== Protein content of human left ventricular myocardium from controls without HFpEF [1-267 of 801] ==

Left ventricular heart muscle was sampled from people without heart failure with preserved ejection fraction (HFpEF). The controls were a mixed group: explanted donor hearts, and patients with aortic stenosis whose tissue was taken from the interventricular septum during valve replacement surgery. Proteins were measured by label-free data-independent (SWATH) mass spectrometry.

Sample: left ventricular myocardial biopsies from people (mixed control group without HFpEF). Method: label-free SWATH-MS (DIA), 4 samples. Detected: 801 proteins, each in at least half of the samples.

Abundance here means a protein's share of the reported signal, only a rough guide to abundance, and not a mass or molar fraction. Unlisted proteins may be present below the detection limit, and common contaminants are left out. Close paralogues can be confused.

rank	gene	amount (%)
1	ATP5F1B	7.2
2	TNNC1	6
3	ALB	5.7
4	MB	5.6
5	DES	3.6
6	MYL3	3.4
7	ATP5F1A	3
8	TNNI3	2.6
9	MYL2	2
10	CKM	1.8
11	HSPB1	1.7
12	ATP5PO	1.7
13	FABP3	1.6
14	ATP5MG	1.2
15	COX5A	1.2
16	HBA1	1.1
17	TNNT2	1
18	MYOZ2	1
19	ATP5PD	0.95
20	ACAT1	0.93
21	APOA1	0.93
22	COX4I1	0.91
23	TPM1	0.91
24	MDH1	0.79
25	TPI1	0.73
26	SDHB	0.66
27	PSAP	0.65
28	MDH2	0.65
29	CKMT2	0.65
30	COX7C	0.63
31	NDUFS3	0.63
32	PRDX3	0.58
33	VDAC1	0.58
34	CTSD	0.57
35	CALM3	0.55
36	HSPB6	0.53
37	PPIA	0.51
38	NDUFAB1	0.5
39	UQCRB	0.46
40	DLST	0.46
41	ACTC1	0.45
42	CRYAB	0.45
43	MT-CO2	0.41
44	CYCS	0.39
45	SRL	0.38
46	ALDOA	0.37
47	H4C1	0.36
48	NDUFS8	0.36
49	S100A1	0.36
50	VDAC2	0.36
51	LGALS1	0.35
52	CYC1	0.34
53	ATP5PF	0.33
54	COX7A2	0.33
55	COX5B	0.32
56	NDUFB4	0.32
57	PGK1	0.31
58	ACTA1	0.31
59	ETFB	0.31
60	ATP5ME	0.31
61	AK3	0.3
62	NDUFB10	0.3
63	VIM	0.29
64	FHL2	0.28
65	HADHB	0.28
66	SERPINA1	0.27
67	PGAM2	0.27
68	NDUFA2	0.26
69	ACADM	0.26
70	LDB3	0.26
71	NDUFA8	0.25
72	LUM	0.25
73	AK1	0.25
74	NDUFB9	0.25
75	CASQ2	0.25
76	DECR1	0.24
77	PRDX5	0.24
78	NDUFB1	0.23
79	TCAP	0.23
80	ETFA	0.22
81	HSPA8	0.21
82	PRDX6	0.21
83	HSPA9	0.21
84	SUCLG2	0.2
85	IDH2	0.2
86	ECI1	0.2
87	PDHB	0.2
88	UQCRFS1	0.2
89	GAPDH	0.2
90	HSPE1	0.2
91	ANXA5	0.19
92	NDUFS1	0.19
93	DBI	0.19
94	VCL	0.19
95	UBA52	0.19
96	ENO3	0.18
97	NDUFA5	0.18
98	ACAA2	0.18
99	PRDX2	0.18
100	LGALS3BP	0.18
101	SOD2	0.17
102	YWHAE	0.17
103	CKB	0.17
104	HSPD1	0.16
105	ECHS1	0.16
106	CAVIN1	0.15
107	NDUFB8	0.15
108	FH	0.15
109	MIF	0.15
110	TF	0.15
111	NDUFA12	0.15
112	ECH1	0.15
113	PEBP1	0.14
114	GSTP1	0.14
115	UQCRQ	0.14
116	OGN	0.14
117	FABP5	0.14
118	HSPA1B	0.14
119	ACTN2	0.13
120	IDH3A	0.13
121	SUCLG1	0.13
122	ORM1	0.13
123	PHB1	0.13
124	DLD	0.12
125	UQCRC1	0.12
126	IMMT	0.11
127	ATP5F1C	0.11
128	APOO	0.11
129	GSTO1	0.11
130	YWHAZ	0.11
131	AK2	0.11
132	TMOD1	0.11
133	ENO1	0.1
134	UQCRC2	0.1
135	HSPA5	0.1
136	PDHX	0.098
137	DCN	0.097
138	MYH7	0.093
139	TXN	0.092
140	PFN1	0.092
141	ALDH2	0.091
142	GYG1	0.091
143	FHL1	0.09
144	NDUFA13	0.09
145	ANXA2	0.088
146	UQCRH	0.088
147	HPX	0.086
148	LDHB	0.084
149	COQ9	0.083
150	CFL1	0.082
151	PDHA1	0.082
152	SUCLA2	0.082
153	HIBADH	0.08
154	ITGB1	0.08
155	BGN	0.079
156	TPP1	0.077
157	MYL6	0.075
158	NDUFB5	0.075
159	ALDOC	0.074
160	XIRP1	0.074
161	SLC25A4	0.073
162	GATD3	0.073
163	HBB	0.073
164	PCMT1	0.071
165	CSRP3	0.07
166	SLMAP	0.07
167	RPLP2	0.069
168	APOBEC2	0.069
169	NID2	0.069
170	DLAT	0.068
171	CTSB	0.068
172	MYL4	0.067
173	HP	0.064
174	HADHA	0.063
175	AK4	0.062
176	C1QBP	0.061
177	GLRX	0.061
178	PARK7	0.061
179	PDLIM5	0.061
180	CFL2	0.06
181	APCS	0.06
182	PDIA6	0.06
183	ASAH1	0.059
184	TAGLN	0.059
185	DPT	0.058
186	SERPINA3	0.056
187	ANKRD2	0.055
188	COX6B1	0.055
189	ANKRD1	0.055
190	TTR	0.055
191	FAM162A	0.054
192	TUFM	0.054
193	FIS1	0.053
194	OXCT1	0.053
195	HSDL2	0.052
196	UBE2N	0.052
197	CHCHD3	0.051
198	ECI2	0.051
199	DSTN	0.051
200	IGHG2	0.051
201	NDUFV2	0.05
202	GC	0.05
203	SORBS2	0.05
204	NEBL	0.049
205	PRDX1	0.049
206	P4HB	0.048
207	YWHAG	0.048
208	COX6C	0.047
209	FTH1	0.047
210	GOT2	0.047
211	HBD	0.046
212	MT-ATP8	0.046
213	RPLP1	0.044
214	LMNA	0.044
215	GSTK1	0.044
216	CS	0.044
217	MICOS13	0.043
218	PPIF	0.043
219	H2AC25	0.042
220	BLVRB	0.042
221	TPM2	0.042
222	ACO2	0.042
223	PLIN4	0.041
224	GOT1	0.04
225	LAMC1	0.04
226	NDUFB11	0.039
227	SOD1	0.038
228	EEF1D	0.038
229	GLO1	0.038
230	CLU	0.038
231	GCSH	0.038
232	GPD1L	0.038
233	ANXA11	0.038
234	S100A13	0.038
235	HADH	0.037
236	PHB2	0.037
237	GPX3	0.036
238	DBT	0.035
239	IGLC3	0.035
240	S100A4	0.035
241	DIABLO	0.035
242	CAPNS1	0.034
243	HSD17B10	0.034
244	COX7A1	0.034
245	MRPL12	0.033
246	ACADVL	0.032
247	CDH13	0.032
248	FABP4	0.031
249	DCTN2	0.031
250	TIMM13	0.031
251	RPSA	0.031
252	NOL3	0.031
253	S100A9	0.031
254	RNH1	0.031
255	LGALS3	0.031
256	COL15A1	0.031
257	HEBP2	0.03
258	HSPB7	0.03
259	YWHAQ	0.03
260	LRG1	0.03
261	AUH	0.03
262	HSP90B1	0.03
263	ATP5F1D	0.03
264	A1BG	0.029
265	PSME1	0.029
266	MXRA7	0.028
267	IGHA1	0.028

Near the top are mitochondrial energy proteins, such as ATP synthase and cytochrome c oxidase subunits, alongside cardiac sarcomere proteins (troponins C and I, ventricular myosin light chains, desmin), myoglobin and muscle creatine kinase. This is the signature of oxidative cardiomyocytes. Albumin, hemoglobin alpha and apolipoprotein A-I rank high because the tissue holds blood and plasma. Values are each protein's share of the total measured protein signal, not absolute amounts.